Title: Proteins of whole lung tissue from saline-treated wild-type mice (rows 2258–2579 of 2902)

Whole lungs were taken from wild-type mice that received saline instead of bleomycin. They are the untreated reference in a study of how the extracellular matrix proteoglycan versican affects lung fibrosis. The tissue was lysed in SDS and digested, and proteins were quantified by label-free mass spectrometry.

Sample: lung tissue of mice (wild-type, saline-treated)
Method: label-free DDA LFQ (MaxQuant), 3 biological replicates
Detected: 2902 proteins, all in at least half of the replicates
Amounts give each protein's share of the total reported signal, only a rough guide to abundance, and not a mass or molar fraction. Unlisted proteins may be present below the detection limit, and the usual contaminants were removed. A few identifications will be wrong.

symbol	protein name	abundance (ppm)	seen in
Gvin1	Interferon-induced very large GTPase 1	12	3/3
S100a14	Protein S100-A14	12	3/3
Cast	Calpastatin	12	3/3
Micu1	Calcium uptake protein 1, mitochondrial	12	3/3
Drg1	Developmentally-regulated GTP-binding protein 1	12	3/3
Dctn3	Dynactin subunit 3	12	3/3
Sh3gl1	Endophilin-A2	12	2/3
Arhgef26	Rho guanine nucleotide exchange factor 26	12	3/3
Pam16	Mitochondrial import inner membrane translocase subunit TIM16	12	3/3
Anp32e	Acidic leucine-rich nuclear phosphoprotein 32 family member E	12	3/3
Tusc3	Dolichyl-diphosphooligosaccharide--protein glycosyltransferase subunit TUSC3	12	3/3
Gnpat	Dihydroxyacetone phosphate acyltransferase	12	3/3
Srsf6	Serine/arginine-rich splicing factor 6	12	3/3
Pld4	5'-3' exonuclease PLD4	12	3/3
Hspa12a	Heat shock 70 kDa protein 12A	12	2/3
Tor1aip2	Torsin-1A-interacting protein 2	12	2/3
Luc7l3	Luc7-like protein 3	12	3/3
Ap1s1	AP-1 complex subunit sigma-1A	12	2/3
Bag5	BAG family molecular chaperone regulator 5	12	3/3
Ptges2	Prostaglandin E synthase 2	12	3/3
Ide	Insulin-degrading enzyme	12	3/3
Stag2	Cohesin subunit SA-2	12	3/3
Serping1	Plasma protease C1 inhibitor	12	3/3
Nsdhl	Sterol-4-alpha-carboxylate 3-dehydrogenase, decarboxylating	12	2/3
Ufd1	Ubiquitin recognition factor in ER-associated degradation protein 1	12	3/3
Mtap	S-methyl-5'-thioadenosine phosphorylase	11	3/3
Hvcn1	Voltage-gated hydrogen channel 1	11	3/3
Unc45a	Protein unc-45 homolog A	11	3/3
Trim16	Tripartite motif-containing protein 16	11	2/3
Pigt	GPI-anchor transamidase component PIGT	11	3/3
Sfrp1	Secreted frizzled-related protein 1	11	2/3
Mtpn	Myotrophin	11	3/3
Dcxr	L-xylulose reductase	11	2/3
Chi3l1	Chitinase-3-like protein 1	11	3/3
Bub3	Mitotic checkpoint protein BUB3	11	3/3
Bnip1	Vesicle transport protein SEC20	11	3/3
Mtnd1	NADH-ubiquinone oxidoreductase chain 1	11	3/3
Hook3	Protein Hook homolog 3	11	2/3
Uap1l1	UDP-N-acetylhexosamine pyrophosphorylase-like protein 1	11	3/3
Ccny	Cyclin-Y	11	3/3
Gusb	Beta-glucuronidase	11	3/3
Sf3b4	Splicing factor 3B subunit 4	11	3/3
Ctbp1	C-terminal-binding protein 1	11	3/3
Hprt1	Hypoxanthine-guanine phosphoribosyltransferase	11	3/3
Arhgap18	Rho GTPase-activating protein 18	11	2/3
Synpo2	Synaptopodin-2	11	3/3
Cul5	Cullin-5	11	3/3
Chd2/Chd1/Chd8/…	Chromodomain-helicase-DNA-binding protein 2	11	2/3
Tmem87a	Transmembrane protein 87A	11	3/3
Lamtor2	Ragulator complex protein LAMTOR2	11	3/3
Snrnp40	U5 small nuclear ribonucleoprotein 40 kDa protein	11	3/3
H1f10	H1 histone family, member X	11	3/3
Nxf1	Nuclear RNA export factor 1	11	3/3
Eif3k	Eukaryotic translation initiation factor 3 subunit K	11	3/3
Pi4ka	Phosphatidylinositol 4-kinase alpha	11	2/3
Sema3c	Semaphorin-3C	11	3/3
Marchf5	E3 ubiquitin-protein ligase MARCHF5	11	2/3
Gpx8	Probable glutathione peroxidase 8	11	2/3
Uba2	SUMO-activating enzyme subunit 2	11	3/3
Plbd1	Phospholipase B-like 1	11	3/3
Aip	AH receptor-interacting protein	11	2/3
Carhsp1	Calcium-regulated heat stable protein 1	11	2/3
Slc12a7	Solute carrier family 12 member 7	11	3/3
Bak1	Bcl-2 homologous antagonist/killer	11	3/3
Naaa	N-acylethanolamine-hydrolyzing acid amidase	11	3/3
Mff	Mitochondrial fission factor	11	2/3
Ppp1r14a	Protein phosphatase 1 regulatory subunit 14A	11	3/3
Mark2	Serine/threonine-protein kinase MARK2	11	3/3
Bag3	BAG family molecular chaperone regulator 3	11	2/3
Snap29	Synaptosomal-associated protein 29	11	2/3
Epb41l4b	Band 4.1-like protein 4B	11	2/3
Sccpdh	Saccharopine dehydrogenase-like oxidoreductase	11	2/3
Nhp2	H/ACA ribonucleoprotein complex subunit 2	11	2/3
Rps6ka1/Rps6ka2	Ribosomal protein S6 kinase alpha-1	11	2/3
Mpdu1	Mannose-P-dolichol utilization defect 1 protein	11	3/3
Golm2	Protein GOLM2	11	2/3
Nipsnap3b	Protein NipSnap homolog 3B	11	3/3
Fmnl1	Formin-like protein 1	11	3/3
Gss	Glutathione synthetase	11	3/3
Dock10	Dedicator of cytokinesis protein 10	11	3/3
Kpna3	Importin subunit alpha-4	10	2/3
Scarb1	Scavenger receptor class B member 1	10	3/3
P2rx7	P2X purinoceptor 7	10	3/3
Pkn1	Serine/threonine-protein kinase N1	10	3/3
Akr7a2	Aflatoxin B1 aldehyde reductase member 2	10	3/3
Egfl7	Epidermal growth factor-like protein 7	10	2/3
Zbtb20	Zinc finger and BTB domain-containing protein 20	10	3/3
Gars1	Glycine--tRNA ligase	10	2/3
Atl2	Atlastin-2	10	3/3
Cd40	Tumor necrosis factor receptor superfamily member 5	10	2/3
Stab1	Stabilin-1	10	2/3
Map1s	Microtubule-associated protein 1S	10	3/3
Usp7	Ubiquitin carboxyl-terminal hydrolase 7	10	3/3
Mars1	Methionine--tRNA ligase, cytoplasmic	10	3/3
Dynlrb1	Dynein light chain roadblock-type 1	10	2/3
Wls	Protein wntless homolog	10	2/3
Lgmn	Legumain	10	2/3
Nexn	Nexilin	10	3/3
Sdr39u1	Epimerase family protein SDR39U1	10	2/3
Ppp6c	Serine/threonine-protein phosphatase 6 catalytic subunit	10	2/3
Brix1	Ribosome biogenesis protein BRX1 homolog	10	2/3
Fnbp1l	Formin-binding protein 1-like	10	2/3
Piezo1	Piezo-type mechanosensitive ion channel component 1	10	3/3
Itgax	Integrin alpha-X	10	3/3
Psmb7	Proteasome subunit beta type-7	10	3/3
Timm13	Mitochondrial import inner membrane translocase subunit Tim13	10	3/3
Slc25a22	Mitochondrial glutamate carrier 1	10	2/3
Dmd	Dystrophin	10	2/3
Smdt1	Essential MCU regulator, mitochondrial	10	3/3
Fads1	Acyl-CoA (8-3)-desaturase	10	2/3
Srp9	Signal recognition particle 9 kDa protein	9.9	2/3
Exoc7	Exocyst complex component 7	9.9	3/3
Rab11fip1/Rab11fip2	Rab11 family-interacting protein 1	9.9	3/3
Mug1	Murinoglobulin-1	9.9	3/3
Ripor1	Rho family-interacting cell polarization regulator 1	9.9	3/3
Ufsp2	Ufm1-specific protease 2	9.9	2/3
Znhit6	Box C/D snoRNA protein 1	9.8	2/3
Cd2ap	CD2-associated protein	9.8	2/3
Tcea1	Transcription elongation factor A protein 1	9.8	3/3
Maip1	m-AAA protease-interacting protein 1, mitochondrial	9.8	2/3
Ergic3	Endoplasmic reticulum-Golgi intermediate compartment protein 3	9.8	3/3
Aplp2	Amyloid beta precursor like protein 2	9.8	2/3
Camk1	Calcium/calmodulin-dependent protein kinase type 1	9.8	2/3
Exog	Nuclease EXOG, mitochondrial	9.7	2/3
Dock7	Dedicator of cytokinesis protein 7	9.7	2/3
Prmt1	Protein arginine N-methyltransferase 1	9.7	2/3
Siglec1	Sialoadhesin	9.7	2/3
Hnrnpdl	Heterogeneous nuclear ribonucleoprotein D-like	9.7	2/3
Acp1	Low molecular weight phosphotyrosine protein phosphatase	9.7	3/3
Man2b1	Lysosomal alpha-mannosidase	9.6	3/3
Ctsa	Lysosomal protective protein	9.6	3/3
Tlr3	Toll-like receptor 3	9.6	2/3
Art3	Ecto-ADP-ribosyltransferase 3	9.6	2/3
Arhgap45	Rho GTPase-activating protein 45	9.6	3/3
Plaur	Urokinase plasminogen activator surface receptor	9.6	3/3
Cnot1	CCR4-NOT transcription complex subunit 1	9.6	2/3
Gsdmd	Gasdermin-D	9.6	3/3
Ces2g	Carboxylic ester hydrolase	9.6	3/3
Abca8b	ABC-type organic anion transporter ABCA8B	9.5	3/3
Arhgef15	Rho guanine nucleotide exchange factor 15	9.5	3/3
Hip1r	Huntingtin-interacting protein 1-related protein	9.5	2/3
Rab24	Ras-related protein Rab-24	9.4	3/3
Plcb3	1-phosphatidylinositol 4,5-bisphosphate phosphodiesterase beta-3	9.4	2/3
Kdelr1	ER lumen protein-retaining receptor 1	9.3	3/3
Fam114a2	Protein FAM114A2	9.3	3/3
Itsn2	Intersectin-2	9.3	2/3
Trappc11	Trafficking protein particle complex subunit 11	9.3	2/3
Tubgcp3	Gamma-tubulin complex component 3	9.3	2/3
Dguok	Deoxyguanosine kinase, mitochondrial	9.2	2/3
Sf3b6	Splicing factor 3B subunit 6	9.2	2/3
Dipk2a	Divergent protein kinase domain 2A	9.2	2/3
Stx18	Syntaxin-18	9.2	3/3
Vcam1	Vascular cell adhesion protein 1	9.2	2/3
Nup205	Nucleoporin 205	9.2	3/3
Qdpr	Dihydropteridine reductase	9.1	2/3
Ier3ip1	Immediate early response 3-interacting protein 1	9.1	2/3
Pea15	Astrocytic phosphoprotein PEA-15	9.1	2/3
Surf1	Surfeit locus protein 1	9.1	2/3
Fubp1	Far upstream element-binding protein 1	9.1	2/3
Erlin1	Erlin-1	9.1	3/3
Plod1	Procollagen-lysine,2-oxoglutarate 5-dioxygenase 1	9.1	3/3
Sec61g	Protein transport protein Sec61 subunit gamma	9	2/3
Clec2d	C-type lectin domain family 2 member D	9	2/3
Spock2	Testican-2	9	2/3
Cetn2	Centrin-2	9	3/3
Ank1	Ankyrin-1	9	3/3
Slc1a3	Excitatory amino acid transporter 1	8.9	3/3
Arap3	Arf-GAP with Rho-GAP domain, ANK repeat and PH domain-containing protein 3	8.8	2/3
Wdfy1	WD repeat and FYVE domain-containing protein 1	8.8	2/3
Hdgfl3	Hepatoma-derived growth factor-related protein 3	8.8	2/3
Prkar2b	cAMP-dependent protein kinase type II-beta regulatory subunit	8.8	3/3
Slc12a9	Solute carrier family 12 member 9	8.8	2/3
Vnn1	Pantetheinase	8.8	3/3
Snw1	SNW domain-containing protein 1	8.8	3/3
Slc31a1	High affinity copper uptake protein 1	8.8	3/3
Mat2a	S-adenosylmethionine synthase isoform type-2	8.7	2/3
Bpnt2	Golgi-resident adenosine 3',5'-bisphosphate 3'-phosphatase	8.7	2/3
H2-Q4	Histocompatibility 2, Q region locus 4	8.7	2/3
Tmem176a	Transmembrane protein 176A	8.7	2/3
Skic8	Superkiller complex protein 8	8.7	2/3
Acap2	Arf-GAP with coiled-coil, ANK repeat and PH domain-containing protein 2	8.7	2/3
Atp6v1f	V-type proton ATPase subunit F	8.7	3/3
Nfs1	Cysteine desulfurase	8.6	3/3
Rab27b	Ras-related protein Rab-27B	8.6	3/3
Ppa1	Inorganic pyrophosphatase	8.6	2/3
Gspt1	Eukaryotic peptide chain release factor GTP-binding subunit ERF3A	8.6	3/3
Thoc2	THO complex subunit 2	8.6	3/3
Tcirg1	V-type proton ATPase subunit a	8.6	3/3
Gart	Trifunctional purine biosynthetic protein adenosine-3	8.5	3/3
Pigk	GPI-anchor transamidase	8.5	3/3
Srd5a3	Polyprenal reductase	8.5	3/3
Tsg101	Tumor susceptibility gene 101 protein	8.5	2/3
Rtkn2	Rhotekin-2	8.5	3/3
Clcn5/Clcn4/Clcn3	H(+)/Cl(-) exchange transporter 5	8.4	3/3
Cdk11b	Cyclin-dependent kinase 11B	8.4	3/3
Bckdk	Branched-chain alpha-ketoacid dehydrogenase kinase	8.4	2/3
Acat2	Acetyl-CoA acetyltransferase, cytosolic	8.4	2/3
Ndrg2	Protein NDRG2	8.4	3/3
Rab43	Ras-related protein Rab-43	8.4	3/3
Ifit1	Antiviral innate immune response effector IFIT1	8.4	2/3
Htra2	Serine protease HTRA2, mitochondrial	8.4	2/3
Nars1	Asparagine--tRNA ligase, cytoplasmic	8.4	2/3
Serpinf1	Pigment epithelium-derived factor	8.4	3/3
Pacsin3	Protein kinase C and casein kinase II substrate protein 3	8.3	2/3
Mrpl19	Large ribosomal subunit protein bL19m	8.3	2/3
Suox	Sulfite oxidase, mitochondrial	8.3	2/3
Nlrx1	NLR family member X1	8.3	2/3
Dnajc10	DnaJ homolog subfamily C member 10	8.3	2/3
Adcy4	Adenylate cyclase type 4	8.3	2/3
Nploc4	Nuclear protein localization protein 4 homolog	8.3	2/3
Atp5f1d	ATP synthase F(1) complex subunit delta, mitochondrial	8.2	3/3
Arfgap1	ADP-ribosylation factor GTPase-activating protein 1	8.2	2/3
Selenof	Selenoprotein F	8.2	2/3
Gtpbp1	GTP-binding protein 1	8.2	2/3
Timm23	Mitochondrial import inner membrane translocase subunit Tim23	8.2	2/3
Gja1	Gap junction alpha-1 protein	8.1	2/3
Rragc/Rragd	Ras-related GTP-binding protein C	8.1	3/3
Dnaja3	DnaJ homolog subfamily A member 3, mitochondrial	8	2/3
Pbxip1	Pre-B-cell leukemia transcription factor-interacting protein 1	8	3/3
Cmtm6	CKLF-like MARVEL transmembrane domain-containing protein 6	8	3/3
Gns	N-acetylglucosamine-6-sulfatase	8	3/3
Rcn3	Reticulocalbin-3	7.9	3/3
Ptpn6	Tyrosine-protein phosphatase non-receptor type 6	7.9	2/3
Vps25	Vacuolar protein-sorting-associated protein 25	7.9	3/3
Il6st	Interleukin-6 receptor subunit beta	7.9	2/3
Cdc42se2	CDC42 small effector protein 2	7.9	2/3
Muc4	Mucin-4	7.9	2/3
Mdp1	Magnesium-dependent phosphatase 1	7.9	3/3
Poglut1	Protein O-glucosyltransferase 1	7.9	3/3
Tom1	Target of Myb1 membrane trafficking protein	7.9	3/3
Ndufv3	NADH:ubiquinone oxidoreductase core subunit V3	7.9	2/3
Rraga/Rragb	Ras-related GTP-binding protein A	7.9	2/3
Ctsz	Cathepsin Z	7.9	2/3
Gcdh	Glutaryl-CoA dehydrogenase, mitochondrial	7.9	3/3
Mfn1	Mitofusin-1	7.8	3/3
Sec24b	SEC24 homolog B, COPII coat complex component	7.8	3/3
Isoc2a	Isochorismatase domain-containing protein 2A	7.8	3/3
Exoc2	Exocyst complex component 2	7.8	2/3
Strn3	Striatin-3	7.8	2/3
Bin1	Myc box-dependent-interacting protein 1	7.8	3/3
Actr10	Actin-related protein 10	7.7	3/3
Ndst1	Bifunctional heparan sulfate N-deacetylase/N-sulfotransferase 1	7.7	3/3
Slc66a3	Solute carrier family 66 member 3	7.7	3/3
Derl2	Derlin-2	7.7	2/3
Rab32	Ras-related protein Rab-32	7.6	2/3
Gpaa1	GPI-anchor transamidase component GPAA1	7.6	2/3
Ppp3r1	Calcineurin subunit B type 1	7.6	2/3
Bud31	Protein BUD31 homolog	7.6	3/3
Npr1	Atrial natriuretic peptide receptor 1	7.6	2/3
Ergic2	Endoplasmic reticulum-Golgi intermediate compartment protein 2	7.5	2/3
F13a1	Coagulation factor XIII A chain	7.5	3/3
Susd2	Sushi domain-containing protein 2	7.5	3/3
Arhgap17	Rho GTPase-activating protein 17	7.5	2/3
Syap1	Synapse-associated protein 1	7.5	2/3
Baiap2l1	BAR/IMD domain-containing adapter protein 2-like 1	7.5	2/3
Parp14	Protein mono-ADP-ribosyltransferase PARP14	7.5	2/3
Metap1	Methionine aminopeptidase 1	7.4	2/3
Stat6	Signal transducer and transcription activator 6	7.4	2/3
Son	Protein SON	7.4	3/3
Slc30a7	Zinc transporter 7	7.3	2/3
Magi1	Membrane-associated guanylate kinase, WW and PDZ domain-containing protein 1	7.3	3/3
Lrp2	Low-density lipoprotein receptor-related protein 2	7.3	2/3
Sipa1	Signal-induced proliferation-associated protein 1	7.3	2/3
Ctps1	CTP synthase 1	7.3	2/3
Gpx7	Glutathione peroxidase 7	7.3	2/3
Znf207	BUB3-interacting and GLEBS motif-containing protein ZNF207	7.3	2/3
Golt1b	Vesicle transport protein GOT1B	7.2	3/3
Ethe1	Persulfide dioxygenase ETHE1, mitochondrial	7.2	2/3
Vac14	Protein VAC14 homolog	7.2	2/3
Ptprf	Receptor-type tyrosine-protein phosphatase F	7.2	3/3
Mtnd4	NADH-ubiquinone oxidoreductase chain 4	7.2	2/3
Impdh2	Inosine-5'-monophosphate dehydrogenase 2	7.2	2/3
Ccn5	CCN family member 5	7.2	3/3
Rheb	GTP-binding protein Rheb	7.2	2/3
Huwe1	E3 ubiquitin-protein ligase HUWE1	7.2	3/3
Ighg1	Ig gamma-1 chain C region secreted form	7.2	3/3
Lox	Protein-lysine 6-oxidase	7.2	3/3
Rnpep	Aminopeptidase B	7.1	2/3
Pik3r1	Phosphatidylinositol 3-kinase regulatory subunit alpha	7.1	2/3
Igha	Immunoglobulin heavy constant alpha	7.1	3/3
H2-Q8	H-2 class I histocompatibility antigen, Q8 alpha chain	7.1	2/3
Abcc1	Multidrug resistance-associated protein 1	7.1	3/3
Rprd1b	Regulation of nuclear pre-mRNA domain-containing protein 1B	7.1	2/3
Stx6	Syntaxin-6	7.1	2/3
Lemd3	Inner nuclear membrane protein Man1	7.1	3/3
Exoc8	Exocyst complex component 8	7.1	3/3
Cldn3	Claudin-3	7	2/3
Usp39	Ubiquitin carboxyl-terminal hydrolase 39	7	2/3
Fmr1	Fragile X messenger ribonucleoprotein 1	7	2/3
Cpq	Carboxypeptidase Q	6.9	2/3
Ik	Protein Red	6.9	3/3
Ifi35	Interferon-induced 35 kDa protein homolog	6.9	3/3
Puf60	Poly(U)-binding-splicing factor PUF60	6.9	2/3
Epn1	Epsin-1	6.9	2/3
Fam98a	Protein FAM98A	6.9	2/3
Ptgr1	Prostaglandin reductase 1	6.8	2/3
G3bp2	Ras GTPase-activating protein-binding protein 2	6.8	2/3
Ptpre	Receptor-type tyrosine-protein phosphatase epsilon	6.8	2/3
Rufy1	RUN and FYVE domain-containing protein 1	6.8	2/3
Atp11c	Phospholipid-transporting ATPase 11C	6.8	3/3
Copg2	Coatomer subunit gamma-2	6.8	2/3
Psmb9	Proteasome subunit beta type-9	6.8	2/3
Snrpg	Small nuclear ribonucleoprotein G	6.8	3/3
Ighg2c	Ig gamma-2A chain C region secreted form	6.7	3/3
Fxyd5	FXYD domain-containing ion transport regulator 5	6.7	2/3
Vma21	Vacuolar ATPase assembly integral membrane protein Vma21	6.7	2/3
Cnpy4	Protein canopy homolog 4	6.7	2/3
Pip4p1	Type 1 phosphatidylinositol 4,5-bisphosphate 4-phosphatase	6.6	2/3
Trappc8	Trafficking protein particle complex 8	6.6	2/3
Tuba8	Tubulin alpha-8 chain	6.6	3/3
Cd48	CD48 antigen	6.5	3/3
Prrc1	Protein PRRC1	6.5	2/3
Arhgef6	Rho guanine nucleotide exchange factor 6	6.5	2/3
Dazap1	DAZ-associated protein 1	6.5	2/3
Gpd1	Glycerol-3-phosphate dehydrogenase [NAD(+)], cytoplasmic	6.5	3/3
Akr1b10	aldose reductase	6.4	3/3
Lgalsl	Galectin-related protein	6.4	3/3
Lrrfip1	Leucine-rich repeat flightless-interacting protein 1	6.4	2/3
Mthfd1l	Monofunctional C1-tetrahydrofolate synthase, mitochondrial	6.4	3/3
Mavs	Mitochondrial antiviral-signaling protein	6.3	2/3
Galk1	Galactokinase	6.3	2/3
Rgcc	Regulator of cell cycle RGCC	6.3	3/3